**Phosphorylated sugar and glycolytic intermediates in untreated wild-type mouse bone marrow-derived macrophages**

Bone marrow-derived macrophages from wild-type mice were cultured without any stimulus and extracted with cold 80% methanol. A targeted triple-quadrupole LC-MS/MS method measured a small panel of sugar phosphates and glycolytic intermediates. They served as the resting baseline in a study of NLRP3 inflammasome activation.

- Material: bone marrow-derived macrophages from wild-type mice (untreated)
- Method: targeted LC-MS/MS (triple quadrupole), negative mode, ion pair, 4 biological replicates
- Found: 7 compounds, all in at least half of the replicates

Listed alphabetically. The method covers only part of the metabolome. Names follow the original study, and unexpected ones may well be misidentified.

- 2,3-Bisphosphoglyceric acid
- 3-Phosphoglyceric acid or 2-Phosphoglyceric acid
- Fructose 1,6-bisphosphate
- Glucose 1-phosphate: seen in 3 of 4
- Glucose 6-phosphate or Fructose 6-phosphate
- Glycerol 3-phosphate
- Phosphoenolpyruvic acid

The panel covers glycolysis from the hexose phosphates down to phosphoenolpyruvate, plus glycerol 3-phosphate and 2,3-bisphosphoglycerate. Two isomer pairs, glucose 6-phosphate with fructose 6-phosphate and 3-phosphoglycerate with 2-phosphoglycerate, cannot be separated by this method and are reported together.